== Trypanosoma cruzi TCDM_00861 Ubiquitin carboxyl-terminal hydrolase [V5DSM1] ==

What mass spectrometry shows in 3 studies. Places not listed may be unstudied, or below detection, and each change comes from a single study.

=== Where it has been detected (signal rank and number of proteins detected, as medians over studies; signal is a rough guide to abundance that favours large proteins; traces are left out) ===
- cultured cells; rank 890 of 3200 (3 studies, 510 to 940)
- cultured cells (Trypanosoma cruzi with Rattus norvegicus); rank 1100 of 3100 (1 study)
- cultured cells; rank 1200 of 1900 (1 study)

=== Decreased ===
- Trypanosoma cruzi Sylvio X10 metacyclic trypomastigotes purified from culture vs Trypanosoma cruzi Sylvio X10 epimastigotes from axenic culture | metacyclic trypomastigotes vs epimastigotes | 1.4-fold (n=4)
- Trypanosoma cruzi Sylvio X10 amastigotes purified from infected H9-C2 cardiomyocyte cultures vs Trypanosoma cruzi Sylvio X10 epimastigotes from axenic culture | amastigotes vs epimastigotes | 2.4-fold (n=4)
- Trypanosoma cruzi Sylvio X10 cell culture-derived trypomastigotes from infected H9-C2 cardiomyocyte cultures vs Trypanosoma cruzi Sylvio X10 epimastigotes from axenic culture | cell-derived trypomastigotes vs epimastigotes | 1.9-fold (n=4)